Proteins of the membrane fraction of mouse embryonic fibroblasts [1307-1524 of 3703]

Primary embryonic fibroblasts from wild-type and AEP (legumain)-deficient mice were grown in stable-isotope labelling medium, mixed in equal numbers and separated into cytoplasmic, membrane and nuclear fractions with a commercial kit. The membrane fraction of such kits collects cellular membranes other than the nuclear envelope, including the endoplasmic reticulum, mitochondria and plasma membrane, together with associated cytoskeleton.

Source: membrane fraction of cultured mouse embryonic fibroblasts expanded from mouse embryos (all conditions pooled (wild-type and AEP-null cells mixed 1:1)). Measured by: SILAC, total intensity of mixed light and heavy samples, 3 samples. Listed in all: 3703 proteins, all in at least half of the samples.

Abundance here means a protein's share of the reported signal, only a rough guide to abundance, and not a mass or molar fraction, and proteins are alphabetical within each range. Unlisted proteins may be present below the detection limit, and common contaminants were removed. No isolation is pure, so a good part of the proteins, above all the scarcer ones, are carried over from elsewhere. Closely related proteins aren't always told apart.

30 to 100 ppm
• Acyl-coenzyme A thioesterase 13 (Acot13) | known location: cytoplasm and cytosol
• Long-chain-fatty-acid--CoA ligase 4 (Acsl4) | known location: mitochondrion and peroxisome
• Disintegrin and metalloproteinase domain-containing protein 9 (Adam9) | known location: cell membrane
• ADP-ribosylhydrolase ARH1 (Adprh)
• Proteasomal ubiquitin receptor ADRM1 (Adrm1) | known location: cytoplasm and nucleus
• N(4)-(beta-N-acetylglucosaminyl)-L-asparaginase (Aga) | known location: lysosome
• Alpha-methylacyl-CoA racemase (Amacr) | known location: peroxisome and mitochondrion
• Anaphase-promoting complex subunit 1 (Anapc1)
• Rabankyrin-5 (Ankfy1) | known location: cytoplasm and endosome membrane
• Adenine phosphoribosyltransferase (Aprt) | known location: cytoplasm
• ADP-ribosylation factor 6 (Arf6) | known location: cytoplasm and cytosol
• Rho guanine nucleotide exchange factor 2 (Arhgef2) | known location: cytoplasm and cytoskeleton
• Arylsulfatase A (Arsa) | known location: endoplasmic reticulum and lysosome
• V-type proton ATPase 116 kDa subunit a 1 (Atp6v0a1) | known location: cytoplasmic vesicle and clathrin-coated vesicle membrane
• V-type proton ATPase 16 kDa proteolipid subunit c (Atp6v0c) | known location: cytoplasmic vesicle and clathrin-coated vesicle membrane
• V-type proton ATPase subunit E 1 (Atp6v1e1) | known location: apical cell membrane and cytoplasmic vesicle
• Ataxin-2-like protein (Atxn2l) | known location: membrane and cytoplasm
• Bcl-2 homologous antagonist/killer (Bak1) | known location: mitochondrion
• Flavin reductase (NADPH) (Blvrb) | known location: cytoplasm
• Serine hydrolase BPHL (Bphl) | known location: mitochondrion
• 3'(2'),5'-bisphosphate nucleotidase 1 (Bpnt1)
• Basigin (Bsg) | known location: cell membrane and photoreceptor inner segment
• Calcium-binding protein 39 (Cab39) | known location: cytoplasm
• Calpain-1 catalytic subunit (Capn1) | known location: cytoplasm and cell membrane
• Caveolae-associated protein 3 (Cavin3) | known location: cytoplasm and cytosol
• Carbonyl reductase [NADPH] 1 (Cbr1) | known location: cytoplasm
• Carbonyl reductase [NADPH] 3 (Cbr3) | known location: cytoplasm
• Cell cycle and apoptosis regulator protein 2 (Ccar2) | known location: nucleus and cytoplasm
• Cell division cycle protein 23 homolog (Cdc23)
• CDP-diacylglycerol--inositol 3-phosphatidyltransferase (Cdipt) | known location: endoplasmic reticulum and cell membrane
• Cyclin-dependent kinase 4 (Cdk4) | known location: cytoplasm and nucleus
• Ceramide synthase 5 (Cers5) | known location: endoplasmic reticulum
• UMP-CMP kinase (Cmpk1) | known location: nucleus and cytoplasm
• CCHC-type zinc finger nucleic acid binding protein (Cnbp) | known location: nucleus and cytoplasm
• Coatomer subunit gamma-2 (Copg2) | known location: cytoplasm and cytosol
• Coronin-1B (Coro1b) | known location: cytoplasm and cytoskeleton
• Cytochrome c oxidase subunit 6A1, mitochondrial (Cox6a1) | known location: mitochondrion
• Carboxypeptidase Q (Cpq) | known location: endoplasmic reticulum and Golgi
• Carnitine O-palmitoyltransferase 1, liver isoform (Cpt1a) | known location: mitochondrion
• Cellular retinoic acid-binding protein 1 (Crabp1) | known location: cytoplasm
• Peroxisomal carnitine O-octanoyltransferase (Crot) | known location: peroxisome
• Casein kinase II subunit beta (Csnk2b) | known location: nucleus
• C-terminal-binding protein 1 (Ctbp1) | known location: cytoplasm and nucleus
• RNA polymerase II subunit A C-terminal domain phosphatase (Ctdp1) | known location: nucleus and cytoplasm
• Src substrate cortactin (Cttn) | known location: cytoplasm and cytoskeleton
• Cullin-3 (Cul3) | known location: nucleus and Golgi
• Cullin-5 (Cul5) | known location: nucleus
• Dolichyl-diphosphooligosaccharide--protein glycosyltransferase subunit DAD1 (Dad1) | known location: endoplasmic reticulum
• Putative hydrolase DDAH2 (Ddah2) | known location: cytoplasm and mitochondrion
• DDRGK domain-containing protein 1 (Ddrgk1) | known location: endoplasmic reticulum
• Density-regulated protein (Denr) | known location: cytoplasm
• Dehydrogenase/reductase SDR family member 4 (Dhrs4) | known location: peroxisome
• ATP-dependent RNA helicase DHX29 (Dhx29) | known location: cytoplasm
• ATP-dependent DNA/RNA helicase DHX36 (Dhx36) | known location: nucleus and cytoplasm
• Exosome complex exonuclease RRP44 (Dis3) | known location: cytoplasm and nucleus
• DnaJ homolog subfamily C member 5 (Dnajc5) | known location: cytoplasm and cytosol
• Dystonin (Dst) | known location: cytoplasm and cytoskeleton
• Cytoplasmic dynein 1 light intermediate chain 2 (Dync1li2) | known location: cytoplasm and cytoskeleton
• 116 kDa U5 small nuclear ribonucleoprotein component (Eftud2) | known location: nucleus
• EH domain-binding protein 1-like protein 1 (Ehbp1l1) | known location: endosome and recycling endosome
• Eukaryotic initiation factor 4A-II (Eif4a2)
• Eukaryotic initiation factor 4A-III (Eif4a3) | known location: nucleus and cytoplasm
• Eukaryotic translation initiation factor 4 gamma 3 (Eif4g3)
• Elongator complex protein 1 (Elp1) | known location: cytoplasm and nucleus
• ER membrane protein complex subunit 8 (Emc8) | known location: endoplasmic reticulum
• Fatty acyl-CoA reductase 1 (Far1) | known location: peroxisome
• Ferrochelatase, mitochondrial (Fech) | known location: mitochondrion
• Four and a half LIM domains protein 3 (Fhl3) | known location: nucleus and cytoplasm
• Peptidyl-prolyl cis-trans isomerase FKBP11 (Fkbp11) | known location: membrane
• Fragile X messenger ribonucleoprotein 1 (Fmr1) | known location: cytoplasm and cytoplasmic ribonucleoprotein granule
• Follistatin-related protein 1 (Fstl1) | known location: secreted
• Mannose-1-phosphate guanylyltransferase catalytic subunit beta (Gmppb) | known location: cytoplasm
• Golgi phosphoprotein 3 (Golph3) | known location: Golgi and mitochondrion
• Vesicle transport protein GOT1B (Golt1b) | known location: Golgi
• Glutathione peroxidase 7 (Gpx7) | known location: secreted
• Glutathione reductase, mitochondrial (Gsr) | known location: mitochondrion and cytoplasm
• Glutathione synthetase (Gss)
• Glutathione S-transferase Mu 1 (Gstm1) | known location: cytoplasm
• HEAT repeat-containing protein 5A (Heatr5a)
• Adenosine 5'-monophosphoramidase HINT1 (Hint1) | known location: cytoplasm and nucleus
• Heterogeneous nuclear ribonucleoprotein A0 (Hnrnpa0) | known location: nucleus
• Protein Hook homolog 3 (Hook3) | known location: cytoplasm and cytoskeleton
• Estradiol 17-beta-dehydrogenase 11 (Hsd17b11) | known location: endoplasmic reticulum and lipid droplet
• Heat shock 70 kDa protein 1B (Hspa1b/Hspa1a) | known location: cytoplasm and cytoskeleton
• Serine protease HTRA2, mitochondrial (Htra2) | known location: mitochondrion
• Inositol monophosphatase 1 (Impa1) | known location: cytoplasm
• Ras GTPase-activating-like protein IQGAP2 (Iqgap2)
• Kinesin light chain 1 (Klc1) | known location: cell projection and growth cone
• L-lactate dehydrogenase B chain (Ldhb) | known location: cytoplasm and mitochondrion
• Galectin-3 (Lgals3) | known location: cytoplasm and nucleus
• Putative RNA-binding protein Luc7-like 2 (Luc7l2/Luc7l) | known location: nucleus and nucleoplasm
• Epididymis-specific alpha-mannosidase (Man2b2) | known location: secreted
• MAP7 domain-containing protein 1 (Map7d1) | known location: cytoplasm and cytoskeleton
• MARCKS-related protein (Marcksl1) | known location: cytoplasm and cytoskeleton
• Methionine adenosyltransferase 2 subunit beta (Mat2b)
• Calcium uniporter protein, mitochondrial (Mcu) | known location: mitochondrion
• Protein MEMO1 (Memo1)
• Mitochondrial fission factor (Mff) | known location: mitochondrion and peroxisome
• [F-actin]-monooxygenase MICAL2 (Mical2) | known location: cytoplasm and nucleus
• Multiple inositol polyphosphate phosphatase 1 (Minpp1) | known location: endoplasmic reticulum and secreted
• MOB kinase activator 1A (Mob1a/Mob1b)
• MOB-like protein phocein (Mob4) | known location: cytoplasm and perinuclear region
• Mannosyl-oligosaccharide glucosidase (Mogs) | known location: endoplasmic reticulum
• Motile sperm domain-containing protein 2 (Mospd2) | known location: endoplasmic reticulum
• Putative helicase MOV-10 (Mov10) | known location: cytoplasm and p-body
• 3-mercaptopyruvate sulfurtransferase (Mpst) | known location: cytoplasm and mitochondrion
• Large ribosomal subunit protein mL39 (Mrpl39) | known location: mitochondrion
• Small ribosomal subunit protein mS23 (Mrps23) | known location: mitochondrion
• Large ribosomal subunit protein mL65 (Mrps30) | known location: mitochondrion
• Small ribosomal subunit protein mS34 (Mrps34) | known location: mitochondrion
• Myb-binding protein 1A (Mybbp1a) | known location: nucleus and nucleolus
• Myosin light chain 1/3, skeletal muscle isoform (Myl1/Myl3)
• Myosin regulatory light polypeptide 9 (Myl9) | known location: cytoplasm and cytoskeleton
• N-alpha-acetyltransferase 25, NatB auxiliary subunit (Naa25) | known location: cytoplasm
• NADH dehydrogenase [ubiquinone] 1 alpha subcomplex subunit 12 (Ndufa12) | known location: mitochondrion
• NADH dehydrogenase [ubiquinone] 1 alpha subcomplex subunit 5 (Ndufa5) | known location: mitochondrion
• NADH dehydrogenase [ubiquinone] 1 alpha subcomplex assembly factor 2 (Ndufaf2) | known location: mitochondrion
• NADH dehydrogenase [ubiquinone] 1 beta subcomplex subunit 11, mitochondrial (Ndufb11) | known location: mitochondrion
• NADH dehydrogenase [ubiquinone] 1 beta subcomplex subunit 5, mitochondrial (Ndufb5) | known location: mitochondrion
• NADH dehydrogenase [ubiquinone] 1 beta subcomplex subunit 8, mitochondrial (Ndufb8) | known location: mitochondrion
• NADH dehydrogenase [ubiquinone] 1 subunit C2 (Ndufc2) | known location: mitochondrion
• NADH dehydrogenase [ubiquinone] iron-sulfur protein 8, mitochondrial (Ndufs8) | known location: mitochondrion
• NFU1 iron-sulfur cluster scaffold homolog, mitochondrial (Nfu1) | known location: mitochondrion and cytoplasm
• Omega-amidase NIT2 (Nit2) | known location: cytoplasm
• Nucleoside diphosphate kinase A (Nme1) | known location: cytoplasm and nucleus
• Neuroplastin (Nptn) | known location: cell membrane and postsynaptic density
• 5'-nucleotidase domain containing 2 (Nt5dc2)
• Nucleoredoxin (Nxn) | known location: cytoplasm and cytosol
• Oligosaccharyltransferase complex subunit OSTC (Ostc) | known location: endoplasmic reticulum and membrane
• Bifunctional 3'-phosphoadenosine 5'-phosphosulfate synthase 2 (Papss2)
• Programmed cell death protein 10 (Pdcd10) | known location: cytoplasm and Golgi
• Peroxisomal membrane protein PEX14 (Pex14) | known location: peroxisome
• Phosphoacetylglucosamine mutase (Pgm3)
• GPI-anchor transamidase component PIGS (Pigs) | known location: endoplasmic reticulum
• Peptidyl-prolyl cis-trans isomerase NIMA-interacting 1 (Pin1) | known location: nucleus and cytoplasm
• 1-phosphatidylinositol 4,5-bisphosphate phosphodiesterase beta-3 (Plcb3) | known location: cytoplasm and membrane
• Protein phosphatase 1 regulatory subunit 12A (Ppp1r12a) | known location: cytoplasm and cytoskeleton
• Serine/threonine-protein phosphatase 2A 56 kDa regulatory subunit (Ppp2r5d)
• Prolyl endopeptidase-like (Prepl) | known location: cytoplasm and cytosol
• cAMP-dependent protein kinase type I-alpha regulatory subunit (Prkar1a) | known location: cell membrane
• cAMP-dependent protein kinase type II-beta regulatory subunit (Prkar2b) | known location: cytoplasm and cell membrane
• Ribose-phosphate pyrophosphokinase 1 (Prps1)
• Phosphoserine phosphatase (Psph) | known location: cytoplasm and cytosol
• Prostaglandin reductase 1 (Ptgr1) | known location: cytoplasm
• Tyrosine-protein phosphatase non-receptor type 1 (Ptpn1) | known location: endoplasmic reticulum
• Tyrosine-protein phosphatase non-receptor type 11 (Ptpn11) | known location: cytoplasm
• Transcriptional activator protein Pur-alpha (Pura) | known location: nucleus
• Pseudouridylate synthase 7 homolog (Pus7) | known location: nucleus
• Ras-related protein Rab-31 (Rab31) | known location: early endosome and Golgi
• RNA-binding protein 8A (Rbm8a) | known location: nucleus and cytoplasm
• Transforming protein RhoA (Rhoa) | known location: cell membrane and cytoplasm
• Aminopeptidase B (Rnpep) | known location: secreted
• Large ribosomal subunit protein eL39 (Rpl39) | known location: cytoplasm
• Small ribosomal subunit protein eS21 (Rps21) | known location: cytoplasm and cytosol
• Small ribosomal subunit protein uS14 (Rps29) | known location: cytoplasm and cytosol
• Protein S100-A4 (S100a4) | known location: secreted and nucleus
• Secretory carrier-associated membrane protein 1 (Scamp1) | known location: Golgi and recycling endosome membrane
• Saccharopine dehydrogenase-like oxidoreductase (Sccpdh)
• Protein transport protein Sec16A (Sec16a) | known location: endoplasmic reticulum and Golgi
• Actin-histidine N-methyltransferase (Setd3) | known location: cytoplasm and nucleus
• Superkiller complex protein 2 (Skic2) | known location: nucleus and cytoplasm
• Sarcolemmal membrane-associated protein (Slmap) | known location: cell membrane and sarcolemma
• Structural maintenance of chromosomes protein 2 (Smc2) | known location: nucleus and cytoplasm
• U5 small nuclear ribonucleoprotein 200 kDa helicase (Snrnp200) | known location: nucleus
• Small nuclear ribonucleoprotein Sm D2 (Snrpd2) | known location: cytoplasm and cytosol
• Small nuclear ribonucleoprotein Sm D3 (Snrpd3) | known location: cytoplasm and cytosol
• Sorting nexin-12 (Snx12) | known location: membrane
• Sorting nexin-5 (Snx5) | known location: endosome and early endosome
• Sorting nexin-6 (Snx6) | known location: early endosome membrane and cytoplasmic vesicle
• Superoxide dismutase [Cu-Zn] (Sod1) | known location: cytoplasm and nucleus
• C-Jun-amino-terminal kinase-interacting protein 4 (Spag9) | known location: cytoplasm and perinuclear region
• Spartin (Spart) | known location: cytoplasm and midbody
• Sepiapterin reductase (Spr)
• Serine palmitoyltransferase 1 (Sptlc1) | known location: endoplasmic reticulum
• Serine palmitoyltransferase 2 (Sptlc2) | known location: endoplasmic reticulum
• Sulfide:quinone oxidoreductase, mitochondrial (Sqor) | known location: mitochondrion
• Sequestosome-1 (Sqstm1) | known location: cytoplasmic vesicle and autophagosome
• Serine/arginine repetitive matrix protein 2 (Srrm2) | known location: nucleus
• Serine/arginine-rich splicing factor 5 (Srsf5) | known location: nucleus
• Translocon-associated protein subunit gamma (Ssr3) | known location: endoplasmic reticulum
• Signal transducing adapter molecule 2 (Stam2) | known location: cytoplasm and early endosome membrane
• Serine/threonine-protein kinase 24 (Stk24) | known location: cytoplasm and nucleus
• Transcription elongation factor SPT5 (Supt5h) | known location: nucleus
• TAR DNA-binding protein 43 (Tardbp) | known location: nucleus and cytoplasm
• Thrombospondin-2 (Thbs2)
• Thyroid hormone receptor-associated protein 3 (Thrap3) | known location: nucleus and nucleoplasm
• Talin-2 (Tln2) | known location: cytoplasm and cell junction
• Transmembrane emp24 domain-containing protein 3 (Tmed3) | known location: endoplasmic reticulum and Golgi
• Voltage-gated monoatomic cation channel TMEM109 (Tmem109) | known location: nucleus and endoplasmic reticulum
• Transmembrane protein 214 (Tmem214) | known location: endoplasmic reticulum
• Transportin-2 (Tnpo2) | known location: cytoplasm and nucleus
• Transportin-3 (Tnpo3) | known location: nucleus and cytoplasm
• Tensin-1 (Tns1) | known location: cell surface and cell junction
• Mitochondrial import receptor subunit TOM34 (Tomm34) | known location: cytoplasm and mitochondrion
• Torsin-1A-interacting protein 1 (Tor1aip1) | known location: nucleus
• Tumor protein p63-regulated gene 1-like protein (Tprg1l) | known location: cytoplasmic vesicle and secretory vesicle
• Transformer-2 protein homolog beta (Tra2b) | known location: nucleus
• Tetraspanin-6 (Tspan6) | known location: membrane
• Tubulin beta-2A chain (Tubb2a) | known location: cytoplasm and cytoskeleton
• Thioredoxin (Txn) | known location: nucleus and cytoplasm
• Ubiquitin-conjugating enzyme E2 D3 (Ube2d3) | known location: cell membrane and endosome membrane
• Ubiquitin-conjugating enzyme E2 L3 (Ube2l3) | known location: nucleus and cytoplasm
• NEDD8-conjugating enzyme Ubc12 (Ube2m)
• Ubiquitin conjugation factor E4 B (Ube4b) | known location: cytoplasm and nucleus
• E3 ubiquitin-protein ligase UBR5 (Ubr5) | known location: nucleus and cytoplasm
• UBX domain-containing protein 1 (Ubxn1) | known location: cytoplasm
• Ubiquitin carboxyl-terminal hydrolase isozyme L1 (Uchl1) | known location: cytoplasm and endoplasmic reticulum
• Ubiquitin recognition factor in ER-associated degradation protein 1 (Ufd1) | known location: nucleus and cytoplasm
• UDP-glucuronosyltransferase 1A7 (Ugt1a7) | known location: endoplasmic reticulum
• Cytochrome b-c1 complex subunit 7 (Uqcrb) | known location: mitochondrion
• Vesicle transport through interaction with t-SNAREs homolog 1B (Vti1b) | known location: early endosome membrane and late endosome membrane
• WASH complex subunit 4 (Washc4) | known location: early endosome
• WASH complex subunit 5 (Washc5) | known location: cytoplasm and cytosol
• Exportin-5 (Xpo5) | known location: nucleus and cytoplasm
• Protein YIPF4 (Yipf4) | known location: Golgi
• Synaptobrevin homolog YKT6 (Ykt6) | known location: cytoplasm and cytosol
• ATP-dependent zinc metalloprotease YME1L1 (Yme1l1) | known location: mitochondrion
• Zinc finger CCCH domain-containing protein 15 (Zc3h15) | known location: cytoplasm and nucleus